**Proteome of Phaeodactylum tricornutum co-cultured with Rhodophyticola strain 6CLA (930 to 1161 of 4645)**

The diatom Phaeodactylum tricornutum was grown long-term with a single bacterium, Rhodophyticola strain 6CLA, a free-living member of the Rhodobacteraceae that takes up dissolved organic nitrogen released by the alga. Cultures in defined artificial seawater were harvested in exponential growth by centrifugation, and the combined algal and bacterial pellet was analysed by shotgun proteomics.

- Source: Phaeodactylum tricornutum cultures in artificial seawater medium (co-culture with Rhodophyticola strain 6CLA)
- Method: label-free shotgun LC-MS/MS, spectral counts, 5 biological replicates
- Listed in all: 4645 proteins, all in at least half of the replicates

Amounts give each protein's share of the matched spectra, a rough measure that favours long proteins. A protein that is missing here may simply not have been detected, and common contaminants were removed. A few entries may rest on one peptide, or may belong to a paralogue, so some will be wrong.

Phatr3_J40199.p1 (Predicted protein {ECO:0000313): 0.029%; CACYBP (Calcyclin-binding protein {ECO:0000313): 0.029%; Phatr3_J42990.p1 (Predicted protein {ECO:0000313): 0.029%; Phatr3_J43097.p1 (Predicted protein {ECO:0000313): 0.029%; Phatr3_EG02518.p1: 0.029%; Phatr3_J13240.p1 (Predicted protein {ECO:0000313): 0.029%; Phatr3_J14518.p1 (Predicted protein {ECO:0000313): 0.029%; Phatr3_J38124.p1 (Predicted protein {ECO:0000313): 0.029%; ADK (Kinase adenylate kinase {ECO:0000313): 0.029%; Phatr3_J54026.p1 (Predicted protein {ECO:0000313): 0.029%; Phatr3_EG01475.p1: 0.029%; Phatr3_EG02174.p1: 0.029%; Phatr3_J16430.p1 (Predicted protein {ECO:0000313): 0.029%; Phatr3_J23687.p1 (Predicted protein {ECO:0000313): 0.029%; Phatr3_J36175.p1 (Predicted protein {ECO:0000313): 0.029%; Phatr3_EG02522.p1: 0.029%; Phatr3_J45592.p1 (2-hydroxyacid dehydrogenase {ECO:0000313): 0.029%; AP4BETA (Predicted protein {ECO:0000313): 0.029%; Phatr3_J12587.p1 (Predicted protein {ECO:0000313): 0.029%; Phatr3_J7893.p1 (30S ribosomal protein S15 {ECO:0000256): 0.029%; Phatr3_J49639.p1 (Predicted protein {ECO:0000313): 0.029%; Phatr3_J54476.p1 (Formidase {ECO:0000313): 0.029%; Phatr3_J11722.p1 (Predicted protein {ECO:0000313): 0.029%.
Phatr3_J51245.p1: 0.028%; Phatr3_J28979.p1 (Predicted protein {ECO:0000313): 0.028%; ZDS (Zeta-carotene desaturase {ECO:0000313): 0.028%; Phatr3_J30486.p1 (Predicted protein {ECO:0000313): 0.028%; Phatr3_J54834.p1 (Dehydrogenase {ECO:0000313): 0.028%; Phatr3_J32916.p1 (Predicted protein {ECO:0000313): 0.028%; Phatr3_J14995.p1 (Predicted protein {ECO:0000313): 0.028%; Phatr3_J17332.p1 (Predicted protein {ECO:0000313): 0.028%; RPN5 (Regulatory proteasome non-atpase subunit 5 {ECO:0000313): 0.028%; Phatr3_J46880.p1 (Predicted protein {ECO:0000313): 0.028%; Phatr3_J50961.p1 (Predicted protein {ECO:0000313): 0.028%; FABFA (3-oxoacyl-): 0.028%; Phatr3_J50885.p1: 0.028%; SEC61ALPHA (Transport protein Sec61 alpha subunit {ECO:0000313): 0.028%; Phatr3_J35057.p1 (Predicted protein {ECO:0000313): 0.028%; Phatr3_J15852.p1 (Predicted protein {ECO:0000313): 0.028%; Phatr3_draftJ561.p1 (Methionine aminopeptidase 1 {ECO:0000256): 0.028%; Phatr3_J43352.p1 (Predicted protein {ECO:0000313): 0.028%; Phatr3_J15689.p1 (Predicted protein {ECO:0000313): 0.028%; Phatr3_J45947.p1 (Predicted protein {ECO:0000313): 0.028%; 2746670644 (Ga0206392_2896 DNA-directed RNA polymerase subunit beta [uncultured Rhodobacteriaceae sp. PT6CLA]): 0.028%; RPN8 (Regulatory proteasome non-atpase subunit 8 {ECO:0000313): 0.028%; Phatr3_EG01738.p1: 0.028%.
Phatr3_J4550.p1 (Predicted protein {ECO:0000313): 0.028%; Phatr3_J16281.p1 (Predicted protein {ECO:0000313): 0.028%; Phatr3_J15374.p1 (Predicted protein {ECO:0000313): 0.028%; Phatr3_J46282.p1 (Predicted protein {ECO:0000313): 0.028%; Phatr3_J11305.p1 (Predicted protein {ECO:0000313): 0.028%; 2746669979 (Ga0206392_2231 polyribonucleotide nucleotidyltransferase [uncultured Rhodobacteriaceae sp. PT6CLA]): 0.028%; Phatr3_J43133.p1 (Predicted protein {ECO:0000313): 0.028%; Phatr3_J11217.p1: 0.028%; Phatr3_J50051.p1 (Predicted protein {ECO:0000313): 0.028%; Phatr3_J23908.p1 (Predicted protein {ECO:0000313): 0.028%; rps5 (Small ribosomal subunit protein uS5c): 0.027%; Phatr3_J27385.p1 (Predicted protein {ECO:0000313): 0.027%; Phatr3_J44357.p1 (Predicted protein {ECO:0000313): 0.027%; Phatr3_J23811.p1 (Predicted protein {ECO:0000313): 0.027%; Phatr3_J19152.p1 (Predicted protein {ECO:0000313): 0.027%; Phatr3_J48476.p1 (Predicted protein {ECO:0000313): 0.027%; SYBF (Predicted protein {ECO:0000313): 0.027%; RAB6 (Predicted protein {ECO:0000313): 0.027%; Phatr3_J48921.p1 (Predicted protein {ECO:0000313): 0.027%; Phatr3_J35065.p1: 0.027%; Phatr3_J45582.p1 (Predicted protein {ECO:0000313): 0.027%; Phatr3_J843.p1 (Predicted protein {ECO:0000313): 0.027%; 2746671003 (Ga0206392_3255 ATP synthase F1 subcomplex alpha subunit [uncultured Rhodobacteriaceae sp. PT6CLA]): 0.027%.
Phatr3_J54493.p1 (Udp-n-acetylglucosamine diphosphorylase {ECO:0000313): 0.027%; Phatr3_J52108.p1: 0.027%; Phatr3_J37572.p1 (Predicted protein {ECO:0000313): 0.027%; Phatr3_J42361.p1 (Predicted protein {ECO:0000313): 0.027%; Phatr3_J48885.p1 (Predicted protein {ECO:0000313): 0.027%; Phatr3_J44804.p1 (Predicted protein {ECO:0000313): 0.027%; Phatr3_J44833.p1: 0.027%; Phatr3_J50047.p1 (Predicted protein {ECO:0000313): 0.027%; Phatr3_J30315.p1 (Predicted protein {ECO:0000313): 0.027%; Phatr3_J48704.p1 (Predicted protein {ECO:0000313): 0.027%; Phatr3_J25000.p1 (Predicted protein {ECO:0000313): 0.027%; Phatr3_J5668.p1 (Peptidyl-prolyl cis-trans isomerase {ECO:0000256): 0.027%; Phatr3_J25577.p1 (Predicted protein {ECO:0000313): 0.027%; Phatr3_J12366.p1 (Predicted protein {ECO:0000313): 0.027%; Phatr3_J30471.p1 (Methylenetetrahydrofolate reductase {ECO:0000256): 0.027%; Phatr3_J10769.p1 (Predicted protein {ECO:0000313): 0.027%; Phatr3_J42835.p1 (Predicted protein {ECO:0000313): 0.027%; Phatr3_J43831.p1 (Predicted protein {ECO:0000313): 0.027%; Phatr3_J54092.p1 (Chromatin remodeling-related protein {ECO:0000313): 0.026%; Phatr3_J25433.p1 (Predicted protein {ECO:0000313): 0.026%; Phatr3_J12984.p1 (Predicted protein {ECO:0000313): 0.026%; Phatr3_J29885.p1 (Predicted protein {ECO:0000313): 0.026%; Phatr3_J46046.p1 (Predicted protein {ECO:0000313): 0.026%.
Phatr3_J34061.p1 (Predicted protein {ECO:0000313): 0.026%; Phatr3_J50516.p1 (Predicted protein {ECO:0000313): 0.026%; 2746669374 (Ga0206392_1626 peptide/nickel transport system substrate-binding protein [uncultured Rhodobacteriaceae sp. PT6CLA]): 0.026%; Phatr3_J12004.p1 (Predicted protein {ECO:0000313): 0.026%; Phatr3_J50570.p1 (Predicted protein {ECO:0000313): 0.026%; Phatr3_J9653.p1 (Predicted protein {ECO:0000313): 0.026%; Phatr3_EG01802.p1: 0.026%; Phatr3_EG01086.p1: 0.026%; 2746667933 (Ga0206392_0185 trigger factor [uncultured Rhodobacteriaceae sp. PT6CLA]): 0.026%; Phatr3_EG00511.p1: 0.026%; Phatr3_J14457.p1: 0.026%; Phatr3_J16540.p1 (Predicted protein {ECO:0000313): 0.026%; Phatr3_J45297.p1 (Predicted protein {ECO:0000313): 0.026%; Phatr3_J9654.p1 (Histidinol dehydrogenase {ECO:0000256): 0.026%; Phatr3_J1341.p1 (Predicted protein {ECO:0000313): 0.026%; Phatr3_J19518.p1 (Predicted protein {ECO:0000313): 0.026%; Phatr3_J16963.p1 (Glutaminyl-trna synthetase {ECO:0000313): 0.026%; Phatr3_EG00624.p1: 0.026%; Phatr3_EG02026.p1 (Proteasome subunit alpha type {ECO:0000256): 0.026%; Phatr3_draftJ1316.p1 (Predicted protein {ECO:0000313): 0.026%; HEME (Uroporphyrinogen decarboxylase {ECO:0000313): 0.026%; Phatr3_J13320.p1 (Predicted protein {ECO:0000313): 0.026%; Phatr3_EG00274.p1: 0.026%.
COPIEPSILON (Predicted protein {ECO:0000313): 0.026%; Phatr3_J18769.p1 (Predicted protein {ECO:0000313): 0.026%; Phatr3_J48795.p1 (Predicted protein {ECO:0000313): 0.026%; RBCMT (Ribulose-1,5-bisphosphate carboxylase/oxygenase small subunit N-methyltransferase I {ECO:0000313): 0.026%; Phatr3_J43207.p1 (Predicted protein {ECO:0000313): 0.026%; 2746668228 (Ga0206392_0480 isocitrate dehydrogenase (NADP) [uncultured Rhodobacteriaceae sp. PT6CLA]): 0.026%; Phatr3_J45053.p1 (Predicted protein {ECO:0000313): 0.026%; Phatr3_J12174.p1 (Predicted protein {ECO:0000313): 0.026%; CCL1 (Coumaryl-coa ligase {ECO:0000313): 0.026%; TPS2 (Bifunctional trehalose-6-phosphate synthase {ECO:0000313): 0.026%; Phatr3_J37171.p1 (Predicted protein {ECO:0000313): 0.026%; Phatr3_EG00743.p1: 0.025%; Phatr3_J11281.p1 (Predicted protein {ECO:0000313): 0.025%; Phatr3_J43658.p1: 0.025%; Phatr3_J35252.p1 (F-actin capping protein {ECO:0000313): 0.025%; Phatr3_J44420.p1 (Predicted protein {ECO:0000313): 0.025%; Phatr3_EG01477.p1: 0.025%; HRAD23: 0.025%; SDH2 (Succinate dehydrogenase): 0.025%; Phatr3_EG02282.p1 (Predicted protein {ECO:0000313): 0.025%; Phatr3_J32311.p1 (Predicted protein {ECO:0000313): 0.025%; Phatr3_J52368.p1: 0.025%; Phatr3_EG00353.p1: 0.025%.
Phatr3_J45434.p1 (Nad-dependent epimerase/dehydratase {ECO:0000313): 0.025%; Phatr3_J5145.p1 (Predicted protein {ECO:0000313): 0.025%; Phatr3_J31846.p1 (Predicted protein {ECO:0000313): 0.025%; Phatr3_draftJ748.p1: 0.025%; Phatr3_J21323.p1 (Predicted protein {ECO:0000313): 0.025%; Phatr3_J46881.p1 (Predicted protein {ECO:0000313): 0.025%; Phatr3_J49881.p1 (Predicted protein {ECO:0000313): 0.025%; Phatr3_J27972.p1 (Predicted protein {ECO:0000313): 0.025%; Phatr3_J43950.p1 (Predicted protein {ECO:0000313): 0.025%; 2746668550 (Ga0206392_0802 peptide/nickel transport system substrate-binding protein [uncultured Rhodobacteriaceae sp. PT6CLA]): 0.025%; Phatr3_J44459.p1 (Predicted protein {ECO:0000313): 0.025%; Phatr3_J16982.p1 (Predicted protein {ECO:0000313): 0.025%; Phatr3_J49313.p1 (Predicted protein {ECO:0000313): 0.025%; Phatr3_J15641.p1 (Predicted protein {ECO:0000313): 0.025%; Phatr3_J16603.p1 (Predicted protein {ECO:0000313): 0.025%; Phatr3_J41701.p1 (Predicted protein {ECO:0000313): 0.025%; ARL1 (Predicted protein {ECO:0000313): 0.025%; Phatr3_J48507.p1 (Predicted protein {ECO:0000313): 0.025%; HLIP2 (High light induced protein 2 {ECO:0000313): 0.025%; Phatr3_J31133.p1 (Predicted protein {ECO:0000313): 0.025%; 2746670692: 0.025%; Phatr3_J45792.p1 (Predicted protein {ECO:0000313): 0.025%; RABX2 (Predicted protein {ECO:0000313): 0.024%.
Phatr3_J45854.p1 (Predicted protein {ECO:0000313): 0.024%; 2746670643 (Ga0206392_2895 LSU ribosomal protein L12P [uncultured Rhodobacteriaceae sp. PT6CLA]): 0.024%; Phatr3_EG00065.p1: 0.024%; Phatr3_J18008.p1: 0.024%; Phatr3_J21897.p1 (G protein beta subunit {ECO:0000313): 0.024%; Phatr3_J23324.p1 (Predicted protein {ECO:0000313): 0.024%; YP_874449.1 (phenylalanine tRNA synthetase (chloroplast)): 0.024%; Phatr3_J16840.p1 (Predicted protein {ECO:0000313): 0.024%; Phatr3_J46323.p1 (Predicted protein {ECO:0000313): 0.024%; Phatr3_J48533.p1 (Predicted protein {ECO:0000313): 0.024%; Phatr3_J45057.p1 (Predicted protein {ECO:0000313): 0.024%; Phatr3_J8720.p1 (Predicted protein {ECO:0000313): 0.024%; Phatr3_J34392.p1 (Predicted protein {ECO:0000313): 0.024%; Phatr3_EG02519.p1 (Predicted protein {ECO:0000313): 0.024%; Phatr3_J42018.p1 (Ferredoxin--NADP reductase {ECO:0000256): 0.024%; Phatr3_EG01139.p1: 0.024%; Phatr3_EG02513.p1 (Predicted protein {ECO:0000313): 0.024%; Phatr3_J48791.p1 (Predicted protein {ECO:0000313): 0.024%; Phatr3_J17408.p1 (Predicted protein {ECO:0000313): 0.024%; Phatr3_J33844.p1 (Predicted protein {ECO:0000313): 0.024%; TRPB (Tryptophan synthase, beta chain {ECO:0000313): 0.024%; H1 (Histone linker H1 {ECO:0000313): 0.024%; Phatr3_J15632.p1 (Predicted protein {ECO:0000313): 0.024%.
Phatr3_J23639.p1 (Precursor of phosphorylase udp-glucose diphosphorylase {ECO:0000313): 0.024%; Phatr3_J15371.p1 (Predicted protein {ECO:0000313): 0.024%; Phatr3_J49248.p1 (Predicted protein {ECO:0000313): 0.024%; Phatr3_J12088.p1 (Peptidyl-prolyl cis-trans isomerase {ECO:0000256): 0.024%; Phatr3_J51691.p1 (Proteasome subunit beta type {ECO:0000256): 0.024%; rpoB (DNA-directed RNA polymerase subunit beta): 0.024%; Phatr3_J42911.p1 (Predicted protein {ECO:0000313): 0.024%; Phatr3_J31619.p1 (Predicted protein {ECO:0000313): 0.024%; Phatr3_EG02528.p1 (Predicted protein {ECO:0000313): 0.024%; Phatr3_EG02408.p1 (Predicted protein {ECO:0000313): 0.024%; Phatr3_EG02192.p1: 0.024%; Phatr3_J46347.p1 (Predicted protein {ECO:0000313): 0.024%; CK2_1 (Predicted protein {ECO:0000313): 0.024%; Phatr3_J45335.p1 (Predicted protein {ECO:0000313): 0.024%; Phatr3_J35590.p1 (Predicted protein {ECO:0000313): 0.024%; Phatr3_J54285.p1: 0.024%; Phatr3_J48151.p1 (Metacaspase {ECO:0000313): 0.024%; Phatr3_J48186.p1 (Predicted protein {ECO:0000313): 0.024%; Phatr3_J45717.p1 (Predicted protein {ECO:0000313): 0.024%; Phatr3_J16471.p1 (Predicted protein {ECO:0000313): 0.024%; Phatr3_J19341.p1 (Predicted protein {ECO:0000313): 0.024%; Phatr3_J50499.p1 (Predicted protein {ECO:0000313): 0.023%; TIM_1 (Triosephosphate isomerase {ECO:0000256): 0.023%.
Phatr3_J8773.p1: 0.023%; Phatr3_J21181.p1 (Predicted protein {ECO:0000313): 0.023%; Phatr3_J49153.p1 (Predicted protein {ECO:0000313): 0.023%; Phatr3_J9199.p1 (Predicted protein {ECO:0000313): 0.023%; Phatr3_J46448.p1 (Predicted protein {ECO:0000313): 0.023%; Phatr3_J9697.p1 (Predicted protein {ECO:0000313): 0.023%; Phatr3_J48686.p1 (Predicted protein {ECO:0000313): 0.023%; Phatr3_J36013.p1 (Predicted protein {ECO:0000313): 0.023%; AP4MU (Predicted protein {ECO:0000313): 0.023%; Phatr3_EG02372.p1 (Predicted protein {ECO:0000313): 0.023%; DXR (1-deoxy-d-xylulose-5-phosphate reductoisomerase {ECO:0000313): 0.023%; Phatr3_J8741.p1 (Predicted protein {ECO:0000313): 0.023%; Phatr3_J27190.p1 (Predicted protein {ECO:0000313): 0.023%; Phatr3_J15595.p1 (Predicted protein {ECO:0000313): 0.023%; Phatr3_EG02565.p1 (Predicted protein {ECO:0000313): 0.023%; Phatr3_J11151.p1 (Predicted protein {ECO:0000313): 0.023%; Phatr3_J38891.p1 (Predicted protein {ECO:0000313): 0.023%; PAS (Putative uncharacterized protein PAS {ECO:0000313): 0.023%; Phatr3_J43581.p1 (Predicted protein {ECO:0000313): 0.023%; Phatr3_EG00272.p1 (Phosphatase {ECO:0000313): 0.023%; Phatr3_J40626.p1 (Predicted protein {ECO:0000313): 0.023%; Phatr3_J44756.p1 (Predicted protein {ECO:0000313): 0.023%; 2746669465 (Ga0206392_1717 SSU ribosomal protein S4P [uncultured Rhodobacteriaceae sp. PT6CLA]): 0.023%.
Phatr3_draftJ420.p1 (Predicted protein {ECO:0000313): 0.023%; Phatr3_EG02575.p1 (Predicted protein {ECO:0000313): 0.023%.